SGCD – Sarcoglycan delta, Sus scrofa

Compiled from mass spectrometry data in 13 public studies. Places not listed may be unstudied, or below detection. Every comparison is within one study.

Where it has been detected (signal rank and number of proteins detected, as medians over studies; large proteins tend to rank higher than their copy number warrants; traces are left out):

- heart	#420 of 2400 (1 study)
- longissimus dorsi muscle	#620 of 5100 (1 study)
- heart	#460 of 1400 (1 study)
- fermented sausage (Sus scrofa with Lactococcus lactis)	#620 of 1900 (1 study)
- skeletal muscle	#800 of 3000 (1 study)
- glomerulus	#660 of 1400 (1 study)
- lung	#1500 of 6100 (1 study)
- right atrium	#1600 of 5200 (1 study)
- left atrium	#1600 of 5200 (1 study)
- artery	#1000 of 2100 (1 study)
- right ventricle	#1600 of 5000 (1 study)
- left ventricle	#1600 of 5000 (1 study)
- heart left ventricle	#1200 of 2400 (2 studies, 730 to 1600)
- breast	#1200 of 2200 (1 study)
- lung	#2000 of 4600 (1 study)
- airway leukocytes	#1600 of 2400 (1 study)

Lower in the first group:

- Duchenne muscular dystrophy model (DMD exon 52 deletion) vs wild type [skeletal muscle (tibialis cranialis) of 3.5-month-old pigs]: 2.7x (n=3)